# TGGT1_224130 – RL domain-containing protein in Toxoplasma gondii

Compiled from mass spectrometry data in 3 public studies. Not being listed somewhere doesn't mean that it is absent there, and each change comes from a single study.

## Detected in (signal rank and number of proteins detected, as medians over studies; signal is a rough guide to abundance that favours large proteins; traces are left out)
* tachyzoites | #1500 of 4800 (2 studies, 1400 to 1500)
* cultured cells | #1600 of 2600 (1 study)

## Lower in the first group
* iron depletion (deferoxamine) vs control — Toxoplasma gondii GT1 tachyzoites purified from infected human foreskin fibroblast cultures — 10x (n=3)